**Drosophila melanogaster Lar Tyrosine-protein phosphatase Lar**

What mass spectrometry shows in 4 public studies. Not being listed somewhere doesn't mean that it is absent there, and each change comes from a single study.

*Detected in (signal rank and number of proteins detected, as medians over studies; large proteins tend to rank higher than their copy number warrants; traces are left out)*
head [rank 2600 of 5800 (2 studies, 2000 to 3100)]
prepupa [rank 3600 of 6900 (1 study)]
larva [rank 3200 of 5000 (1 study)]

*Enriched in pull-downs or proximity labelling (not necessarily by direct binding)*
anti-GFP pull-downs from salivary glands of third instar Drosophila melanogaster larvae | MIM-Emerald pull-down vs yw control pull-down | 3.7× (n=4)